## Schizosaccharomyces pombe UBA domain-containing protein 7 (ucp7)

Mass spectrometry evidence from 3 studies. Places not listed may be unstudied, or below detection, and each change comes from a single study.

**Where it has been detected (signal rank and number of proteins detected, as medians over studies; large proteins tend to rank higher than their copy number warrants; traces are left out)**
- cultured cells: #1600 of 3000 (2 studies, 1400 to 1900)

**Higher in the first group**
- Schizosaccharomyces pombe whole-cell lysates; phosphate-free medium for 8 h vs before starvation: 1.3×
- Schizosaccharomyces pombe whole-cell lysates; phosphate-free medium for 12 h vs before starvation: 1.3×